Title: LSG1-1 GTPase LSG1-1 in Arabidopsis thaliana

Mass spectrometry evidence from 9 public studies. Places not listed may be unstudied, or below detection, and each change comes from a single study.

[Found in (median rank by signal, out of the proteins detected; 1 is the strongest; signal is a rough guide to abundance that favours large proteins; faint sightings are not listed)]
  cell suspension culture [rank 2200 of 4800 (1 study)]
  cultured cells [rank 2000 of 3500 (1 study)]
  root [rank 3100 of 7100 (2 studies, 2400 to 3700)]
  seedling [rank 3100 of 5800 (1 study)]
  shoot [rank 3700 of 6100 (2 studies, 3200 to 4100)]
  seed [rank 5000 of 7800 (1 study)]

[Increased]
  150 mM NaCl for 2 days vs untreated, in Col-0 — seedlings of Arabidopsis thaliana Col-0 — quantified only in Col-0 salt (n=3)
  nitrogen starvation vs control with nitrogen — Arabidopsis thaliana Col-0 plants — 2.2x (n=4)
  nitrogen starvation vs control with nitrogen, in atg5 knockout — Arabidopsis thaliana plants — 1.9x (n=4)

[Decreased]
  nitrogen starvation vs control with nitrogen, in atg8 nine-gene mutant — Arabidopsis thaliana plants — 2x (n=4)